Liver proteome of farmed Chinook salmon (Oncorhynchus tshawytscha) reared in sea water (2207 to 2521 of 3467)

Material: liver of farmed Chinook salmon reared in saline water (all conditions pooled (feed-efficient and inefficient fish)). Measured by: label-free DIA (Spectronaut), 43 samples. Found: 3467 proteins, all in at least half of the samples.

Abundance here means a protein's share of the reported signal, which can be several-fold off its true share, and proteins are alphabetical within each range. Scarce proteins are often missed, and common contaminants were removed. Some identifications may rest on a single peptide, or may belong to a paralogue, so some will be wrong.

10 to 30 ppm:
AAK70885.1 (NADH dehydrogenase subunit 1 (mitochondrion)); AAK70895.1 (NADH dehydrogenase subunit 5 (mitochondrion)); XP_024228669.1 (plexin-C1-like isoform X1); XP_024228727.1 (heat shock 70 kDa protein 13-like); XP_024228775.1 (non-muscle caldesmon-like isoform X1); XP_024228861.1 (transportin-3); XP_024229204.1 (protein NDRG2); XP_024229673.1 (apoptotic chromatin condensation inducer in the nucleus-like); XP_024229687.1 (cytochrome P450 3A27-like); XP_024229727.1 (double-stranded RNA-binding protein Staufen homolog 1-like isoform X1); XP_024230003.1 (transmembrane protein 14C-like isoform X1); XP_024230340.1 (death-associated protein 1-like); XP_024230422.1 (glycogen debranching enzyme-like isoform X1); XP_024230446.1 (vimentin); XP_024230913.1 (RAF proto-oncogene serine/threonine-protein kinase-like isoform X1); XP_024231311.1 (cytochrome c oxidase subunit 4 isoform 2, mitochondrial-like isoform X1); XP_024231897.1 (basement membrane-specific heparan sulfate proteoglycan core protein-like isoform X1); XP_024232004.1 (SAP domain-containing ribonucleoprotein-like); XP_024232161.1 (LIM domain and actin-binding protein 1-like isoform X1); XP_024232455.1 (heterogeneous nuclear ribonucleoprotein A1-like); XP_024232639.1 (L-lactate dehydrogenase B chain); XP_024232791.1 (NADH dehydrogenase [ubiquinone] 1 alpha subcomplex subunit 5-like); XP_024233186.1 (probable tRNA N6-adenosine threonylcarbamoyltransferase).
XP_024233676.1 (protein LEG1 homolog); XP_024234708.1 (secretory carrier-associated membrane protein 2); XP_024234710.1 (cell division control protein 42 homolog isoform X1); XP_024234781.1 (mRNA turnover protein 4 homolog); XP_024234901.1 (nucleosome assembly protein 1-like 4 isoform X1); XP_024235017.1 (probable D-lactate dehydrogenase, mitochondrial isoform X1); XP_024235107.1 (malonyl-CoA decarboxylase, mitochondrial-like); XP_024235115.1 (lon protease homolog 2, peroxisomal); XP_024235850.1 (eukaryotic translation initiation factor 4 gamma 2-like); XP_024235960.1 (epidermal growth factor receptor kinase substrate 8-like protein 2); XP_024236000.1 (early endosome antigen 1-like); XP_024236143.1 (plexin-B2); XP_024236742.1 (trimeric intracellular cation channel type B-like); XP_024236953.1 (NADH dehydrogenase [ubiquinone] 1 alpha subcomplex subunit 8-like); XP_024236954.1 (keratin, type I cytoskeletal 18-like); XP_024237106.1 (exosome complex component RRP4-like); XP_024237285.1 (tropomyosin alpha-4 chain isoform X5); XP_024237290.1 (hydroxymethylglutaryl-CoA synthase, cytoplasmic-like isoform X2); XP_024237572.1 (SH2 domain-containing protein 4A); XP_024237614.1 (transcription factor BTF3); XP_024237707.1 (uncharacterized protein LOC112220213 isoform X1); XP_024237711.1 (5'-AMP-activated protein kinase catalytic subunit alpha-1-like); XP_024237720.1 (cell division cycle and apoptosis regulator protein 1-like).
XP_024237769.1 (cytochrome c oxidase subunit 5B, mitochondrial-like); XP_024237820.1 (tubulin-specific chaperone A-like); XP_024238324.1 (lysozyme g-like isoform X1); XP_024238457.1 (macrophage migration inhibitory factor-like); XP_024238866.1 (sequestosome-1-like); XP_024239033.1 (monocarboxylate transporter 8-like); XP_024239130.1 (ubiquitin-protein ligase E3A-like); XP_024239166.1 (rho-related GTP-binding protein RhoG-like); XP_024239263.1 (F-actin-capping protein subunit alpha-2-like); XP_024239465.1 (nuclease-sensitive element-binding protein 1-like isoform X3); XP_024239482.1 (PTB domain-containing engulfment adapter protein 1-like isoform X1); XP_024239765.1 (heterogeneous nuclear ribonucleoprotein A1-like isoform X1); XP_024240461.1 (acetyl-coenzyme A synthetase, cytoplasmic-like isoform X1); XP_024240493.1 (cAMP-dependent protein kinase type II-alpha regulatory subunit-like isoform X1); XP_024240588.1 (prostaglandin E synthase 3-like isoform X1); XP_024241177.1 (uncharacterized protein LOC112222688 isoform X1); XP_024241321.1 (protein LYRIC-like isoform X1); XP_024241422.1 (metaxin-1-like); XP_024241544.1 (2-acylglycerol O-acyltransferase 2-A-like); XP_024242225.1 (renalase isoform X1); XP_024242326.1 (mitogen-activated protein kinase 8 isoform X1); XP_024242537.1 (non-muscle caldesmon-like isoform X1); XP_024242719.1 (synaptic vesicle membrane protein VAT-1 homolog).
XP_024242754.1 (caveolae-associated protein 1); XP_024242764.1 (bifunctional coenzyme A synthase isoform X3); XP_024242817.1 (LIM and SH3 domain protein 1-like); XP_024242865.1 (NIF3-like protein 1); XP_024243419.1 (MMS19 nucleotide excision repair protein homolog); XP_024243423.1 (Golgi to ER traffic protein 4 homolog); XP_024243424.1 (UPF0505 protein C16orf62 homolog); XP_024243521.1 (multiple inositol polyphosphate phosphatase 1-like); XP_024243825.1 (ketimine reductase mu-crystallin isoform X2); XP_024243872.1 (collagen alpha-1(I) chain-like isoform X1); XP_024244613.1 (pre-mRNA-processing factor 40 homolog A isoform X1); XP_024245516.1 (N-myc-interactor isoform X1); XP_024245856.1 (cation-dependent mannose-6-phosphate receptor-like isoform X1); XP_024246076.1 (glucosidase 2 subunit beta-like); XP_024246129.1 (tyrosine-protein phosphatase non-receptor type 6-like); XP_024246195.1 (ran GTPase-activating protein 1-like isoform X1); XP_024246396.1 (aminoacyl tRNA synthase complex-interacting multifunctional protein 2); XP_024246399.1 (cytochrome P450 2K4); XP_024246401.1 (coagulation factor X-like); XP_024246741.1 (succinate dehydrogenase cytochrome b560 subunit, mitochondrial-like isoform X3); XP_024246947.1 (protein-glutamine gamma-glutamyltransferase K-like); XP_024247037.1 (microsomal glutathione S-transferase 3-like); XP_024247049.1 (complement component C8 beta chain).
XP_024247941.1 (PDZ domain-containing protein GIPC1-like); XP_024248161.1 (squalene monooxygenase-like); XP_024248251.1 (uncharacterized protein LOC112227679 isoform X1); XP_024248259.1 (V-type proton ATPase subunit C 1-A); XP_024249240.1 (transcription elongation regulator 1-like); XP_024249305.1 (dihydropyrimidinase-related protein 3); XP_024249417.1 (TIP41-like protein); XP_024249712.1 (zinc finger protein 346-like isoform X1); XP_024250194.1 (trimethyllysine dioxygenase, mitochondrial-like); XP_024250432.1 (ribosomal protein S6 kinase alpha-3-like); XP_024250699.1 (NADH dehydrogenase [ubiquinone] 1 alpha subcomplex subunit 2-like); XP_024250950.1 (proteasome assembly chaperone 2 isoform X1); XP_024251777.1 (Na(+)/H(+) exchange regulatory cofactor NHE-RF1-like); XP_024251818.1 (proteasome subunit beta type-2-like); XP_024252002.1 (apolipoprotein Eb-like); XP_024252009.1 (protein argonaute-3-like isoform X1); XP_024252366.1 (beta-2-glycoprotein 1-like); XP_024253978.1 (dolichyl-phosphate beta-glucosyltransferase); XP_024254110.1 (general vesicular transport factor p115-like); XP_024254276.1 (ecto-ADP-ribosyltransferase 4-like isoform X1); XP_024254315.1 (T-cell ecto-ADP-ribosyltransferase 1-like); XP_024254680.1 (traB domain-containing protein); XP_024255063.1 (caprin-1-like isoform X1).
XP_024255141.1 (store-operated calcium entry-associated regulatory factor-like); XP_024255523.1 (peroxisomal membrane protein PEX14-like); XP_024255675.1 (prostaglandin E synthase 3-like); XP_024255686.1 (N-alpha-acetyltransferase 10-like); XP_024255845.1 (N-acylethanolamine-hydrolyzing acid amidase isoform X1); XP_024256092.1 (solute carrier family 22 member 16-like); XP_024256143.1 (agrin-like); XP_024256156.1 (mitofusin-2-like); XP_024256412.1 (exocyst complex component 5-like); XP_024256604.1 (proteasome subunit beta type-8-like); XP_024256666.1 (ectonucleotide pyrophosphatase/phosphodiesterase family member 2-like isoform X1); XP_024257028.1 (MOB kinase activator 1A); XP_024257340.1 (solute carrier family 2, facilitated glucose transporter member 9-like); XP_024257794.1 (lysophospholipase-like protein 1 isoform X1); XP_024257902.1 (uridine 5'-monophosphate synthase-like isoform X2); XP_024258783.1 (arsenite methyltransferase-like isoform X1); XP_024258800.1 (breast carcinoma-amplified sequence 3-like); XP_024258810.1 (guanylate-binding protein 1-like isoform X2); XP_024258879.1 (collagen alpha-1(XII) chain-like isoform X1); XP_024258972.1 (leukocyte receptor cluster member 9); XP_024259261.1 (acyl-CoA-binding domain-containing protein 5A-like); XP_024259444.1 (LSM8 homolog, U6 small nuclear RNA associated); XP_024259591.1 (eukaryotic translation initiation factor 5B-like).
XP_024259896.1 (ES1 protein homolog, mitochondrial-like); XP_024259948.1 (protein arginine N-methyltransferase 5-like); XP_024260060.1 (dihydroorotate dehydrogenase (quinone), mitochondrial-like isoform X1); XP_024260064.1 (IST1 homolog isoform X1); XP_024260075.1 (SNW domain-containing protein 1-like); XP_024260123.1 (WASH complex subunit 5-like); XP_024260532.1 (cordon-bleu protein-like 1 isoform X1); XP_024260590.1 (calpain-1 catalytic subunit-like, partial); XP_024261144.1 (leucine-rich repeat protein SHOC-2); XP_024261762.1 (lumican-like); XP_024261827.1 (AP-3 complex subunit delta-1-like isoform X1); XP_024262204.1 (iodotyrosine deiodinase 1); XP_024262490.1 (transforming growth factor-beta-induced protein ig-h3-like); XP_024263085.1 (basic leucine zipper and W2 domain-containing protein 1-A); XP_024263374.1 (high mobility group protein B2-like); XP_024263560.1 (complement C3 alpha chain-like); XP_024263871.1 (histamine N-methyltransferase-like); XP_024263915.1 (N-acetyl-D-glucosamine kinase isoform X1); XP_024264041.1 (cleavage and polyadenylation specificity factor subunit 6); XP_024264155.1 (succinate dehydrogenase [ubiquinone] flavoprotein subunit, mitochondrial-like); XP_024264165.1 (pancreatic alpha-amylase-like); XP_024264197.1 (LIM and senescent cell antigen-like-containing domain protein 1); XP_024264448.1 (tissue alpha-L-fucosidase).
XP_024264497.1 (transcription factor A, mitochondrial-like); XP_024264531.1 (UTP--glucose-1-phosphate uridylyltransferase-like); XP_024265425.1 (leucine-rich repeat and immunoglobulin-like domain-containing nogo receptor-interacting protein 3); XP_024266153.1 (complement factor H-like); XP_024266642.1 (protein NOXP20-like); XP_024267326.1 (carnitine O-palmitoyltransferase 1, liver isoform-like, partial); XP_024267382.1 (mannose-binding protein C-like); XP_024268135.1 (dipeptidyl peptidase 9-like isoform X1); XP_024268298.1 (serine/threonine-protein kinase MRCK beta-like isoform X1); XP_024268585.1 (pinin-like); XP_024268751.1 (ras-related GTP-binding protein C-like); XP_024268970.1 (splicing factor 3B subunit 6); XP_024269316.1 (peroxisomal membrane protein 11A-like); XP_024270901.1 (leukocyte elastase inhibitor-like isoform X1); XP_024270915.1 (putative methyltransferase DDB_G0268948); XP_024271213.1 (serine/threonine-protein phosphatase 2A 56 kDa regulatory subunit epsilon isoform isoform X1); XP_024271465.1 (guanine nucleotide-binding protein G(I)/G(S)/G(T) subunit beta-1-like); XP_024271484.1 (GDH/6PGL endoplasmic bifunctional protein-like); XP_024271504.1 (uncharacterized protein LOC112247076 isoform X1); XP_024271653.1 (polyglutamine-binding protein 1-like); XP_024271946.1 (FAS-associated factor 1-like isoform X1); XP_024272041.1 (serine/arginine-rich splicing factor 11-like isoform X1); XP_024272335.1 (E3 ubiquitin-protein ligase UBR4).
XP_024272396.1 (spectrin beta chain, non-erythrocytic 1-like isoform X1); XP_024272743.1 (riboflavin kinase-like); XP_024272808.1 (mothers against decapentaplegic homolog 2 isoform X1); XP_024272813.1 (oxysterol-binding protein-related protein 9-like); XP_024273132.1 (5'-AMP-activated protein kinase subunit beta-1-like); XP_024273402.1 (RNA-binding protein EWS-like isoform X1); XP_024273428.1 (squamous cell carcinoma antigen recognized by T-cells 3-like isoform X1); XP_024273533.1 (voltage-dependent anion-selective channel protein 2-like isoform X2); XP_024273618.1 (AP-3 complex subunit mu-2); XP_024273870.1 (synaptobrevin homolog YKT6-like); XP_024273963.1 (uncharacterized protein LOC112248846); XP_024274081.1 (endothelial differentiation-related factor 1 homolog isoform X2); XP_024274174.1 (peroxisomal NADH pyrophosphatase NUDT12 isoform X1); XP_024274326.1 (protein kinase C and casein kinase II substrate protein 3-like isoform X2); XP_024274932.1 (tyrosine-protein kinase CSK); XP_024274988.1 (solute carrier family 12 member 4-like); XP_024275154.1 (tubulin beta-3 chain-like); XP_024275367.1 (cholesterol 24-hydroxylase-like); XP_024275381.1 (uncharacterized protein LOC112249898 isoform X1); XP_024275903.1 (peroxisomal biogenesis factor 3); XP_024276034.1 (RNA-binding protein Musashi homolog 2 isoform X1); XP_024276150.1 (protein mago nashi homolog); XP_024276258.1 (WD repeat-containing protein 26 isoform X1).
XP_024276449.1 (N(G),N(G)-dimethylarginine dimethylaminohydrolase 1-like isoform X1); XP_024276683.1 (guanine nucleotide-binding protein subunit beta-4-like); XP_024276947.1 (serine/arginine-rich splicing factor 11-like isoform X1); XP_024277330.1 (peptidyl-prolyl cis-trans isomerase FKBP8-like isoform X1); XP_024277341.1 (methylcrotonoyl-CoA carboxylase beta chain, mitochondrial-like isoform X1); XP_024277712.1 (UDP-N-acetylhexosamine pyrophosphorylase-like isoform X1); XP_024277887.1 (nuclear protein 1-like); XP_024278358.1 (ubiquitin carboxyl-terminal hydrolase CYLD-like); XP_024278615.1 (mitofusin-1); XP_024279091.1 (kelch-like protein 25); XP_024279662.1 (FYVE, RhoGEF and PH domain-containing protein 4-like isoform X1); XP_024280015.1 (WD repeat-containing protein 11); XP_024280054.1 (adenosine kinase-like isoform X1); XP_024280125.1 (transmembrane 9 superfamily member 3-like); XP_024280381.1 (apoptosis-inducing factor 2); XP_024280668.1 (isoaspartyl peptidase/L-asparaginase-like); XP_024281239.1 (Golgi-specific brefeldin A-resistance guanine nucleotide exchange factor 1-like); XP_024281385.1 (ELAV-like protein 1 isoform X2); XP_024281532.1 (glutaminase kidney isoform, mitochondrial-like isoform X1); XP_024281594.1 (cytochrome P450 20A1-like); XP_024281765.1 (ATP synthase-coupling factor 6, mitochondrial-like); XP_024282306.1 (60S acidic ribosomal protein P2-like); XP_024282320.1 (rho-related GTP-binding protein RhoA-D).
XP_024282731.1 (cytochrome b-c1 complex subunit 1, mitochondrial-like); XP_024283049.1 (guanine nucleotide-binding protein G(k) subunit alpha-like); XP_024283068.1 (methylosome protein 50-like); XP_024284162.1 (polyribonucleotide nucleotidyltransferase 1, mitochondrial-like); XP_024284236.1 (ubiquitin-40S ribosomal protein S27a-like); XP_024284523.1 (cathepsin F-like isoform X1); XP_024284594.1 (glypican-4-like); XP_024284942.1 (ancient ubiquitous protein 1-like); XP_024285013.1 (phospholipid-transporting ATPase IG-like); XP_024285172.1 (DNA-directed RNA polymerase II subunit RPB2-like); XP_024285183.1 (beta-1,4-galactosyltransferase 1-like); XP_024285197.1 (protein transport protein Sec24B-like isoform X1); XP_024285258.1 (leukocyte cell-derived chemotaxin-2-like); XP_024285359.1 (septin-6 isoform X1); XP_024285414.1 (tripeptidyl-peptidase 1); XP_024285447.1 (glucosamine 6-phosphate N-acetyltransferase-like); XP_024285510.1 (lysine-specific histone demethylase 1A-like isoform X1); XP_024285632.1 (sorting and assembly machinery component 50 homolog B-like); XP_024285707.1 (serine/arginine repetitive matrix protein 1-like isoform X1); XP_024286087.1 (transport and Golgi organization protein 1 homolog isoform X1); XP_024286091.1 (melanoma inhibitory activity protein 2-like isoform X5); XP_024286217.1 (cysteine-rich protein 2-like); XP_024286264.1 (D-aspartate oxidase isoform X1).
XP_024286548.1 (exosome RNA helicase MTR4-like isoform X2); XP_024286555.1 (Golgi phosphoprotein 3); XP_024286562.1 (heterogeneous nuclear ribonucleoprotein H3-like isoform X1); XP_024286589.1 (starch-binding domain-containing protein 1); XP_024286640.1 (alpha-adducin-like); XP_024286674.1 (long-chain fatty acid transport protein 4); XP_024287230.1 (ras-related GTP-binding protein A); XP_024287392.1 (arrestin red cell isoform X1); XP_024287721.1 (centromere/kinetochore protein zw10 homolog); XP_024287857.1 (calpain small subunit 1-like); XP_024288576.1 (manganese-transporting ATPase 13A1-like); XP_024288578.1 (syntaxin-binding protein 2 isoform X1); XP_024288863.1 (putative all-trans-retinol 13,14-reductase); XP_024288927.1 (2',3'-cyclic-nucleotide 3'-phosphodiesterase-like); XP_024289413.1 (3 beta-hydroxysteroid dehydrogenase type 7-like); XP_024289468.1 (ATP-dependent RNA helicase DDX42); XP_024289582.1 (queuine tRNA-ribosyltransferase catalytic subunit 1-like); XP_024289961.1 (E3 ubiquitin-protein ligase NEDD4-like); XP_024289986.1 (retinoic acid receptor RXR-gamma-A-like); XP_024290110.1 (protein phosphatase 1G-like); XP_024290570.1 (coronin-1B-like); XP_024290862.1 (nucleolin-like isoform X1); XP_024291000.1 (selenoprotein F-like).
XP_024291019.1 (60S ribosomal protein L5-like isoform X1); XP_024291160.1 (glycogen debranching enzyme-like isoform X2); XP_024291179.1 (calponin-3-like); XP_024291566.1 (desmoplakin isoform X1); XP_024291624.1 (DNA replication licensing factor mcm4); XP_024291844.1 (complement factor B-like isoform X1); XP_024291939.1 (calcium-binding mitochondrial carrier protein Aralar1-like isoform X1); XP_024292423.1 (GTP-binding nuclear protein Ran-like); XP_024292452.1 (oxysterol-binding protein 1-like isoform X1); XP_024292925.1 (methionine aminopeptidase 1 isoform X1); XP_024295065.1 (guanine deaminase-like isoform X1); XP_024295077.1 (annexin A1-like isoform X3); XP_024295099.1 (osteoclast-stimulating factor 1); XP_024295143.1 (cob(I)yrinic acid a,c-diamide adenosyltransferase, mitochondrial-like); XP_024295762.1 (acyl-CoA synthetase family member 3, mitochondrial); XP_024295975.1 (26S proteasome non-ATPase regulatory subunit 7); XP_024296082.1 (programmed cell death protein 5-like isoform X1); XP_024296270.1 (NAD(P) transhydrogenase, mitochondrial-like); XP_024296482.1 (ribonuclease inhibitor-like); XP_024296593.1 (alpha-1,3-mannosyl-glycoprotein 2-beta-N-acetylglucosaminyltransferase-like); XP_024296880.1 (programmed cell death 6-interacting protein isoform X4); XP_024296931.1 (tRNA (cytosine(34)-C(5))-methyltransferase-like); XP_024297079.1 (septin-7).
XP_024297096.1 (splicing factor 3A subunit 3); XP_024297824.1 (cullin-3-like); XP_024297937.1 (26S proteasome non-ATPase regulatory subunit 12-like); XP_024298675.1 (replication protein A 70 kDa DNA-binding subunit-like isoform X1); XP_024299018.1 (kinesin light chain 1-like isoform X1); XP_024299038.1 (RAC-beta serine/threonine-protein kinase); XP_024299511.1 (SLAM family member 8-like); XP_024299582.1 (spectrin beta chain, non-erythrocytic 1-like isoform X1); XP_024299647.1 (radixin-like isoform X1); XP_024299685.1 (xin actin-binding repeat-containing protein 2-like isoform X1); XP_024299748.1 (actin-related protein 3-like); XP_024300071.1 (40S ribosomal protein S27); XP_024300408.1 (polymerase delta-interacting protein 2-like isoform X1); XP_024301124.1 (vasodilator-stimulated phosphoprotein-like isoform X1); XP_024301161.1 (signal recognition particle receptor subunit alpha-like); XP_024301231.1 (ES1 protein homolog, mitochondrial-like).